**Gluconacetobacter diazotrophicus gcvT – Glycine cleavage system aminomethyltransferase T [A9HM51]**

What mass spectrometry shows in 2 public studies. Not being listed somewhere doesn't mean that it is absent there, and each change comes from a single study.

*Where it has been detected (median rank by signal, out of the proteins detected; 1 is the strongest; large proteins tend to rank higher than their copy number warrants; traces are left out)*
  cultured cells [rank 160 of 690 (1 study)]

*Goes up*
  2.5 mM CoCl2 vs untreated, in Gluconacetobacter diazotrophicus PAL5 cells grown to exponential phase: 1.6-fold (n=3)
  3.5 mM zinc chloride (12 h) vs untreated, in Gluconacetobacter diazotrophicus PAL5 cell cultures: 1.6-fold (n=3)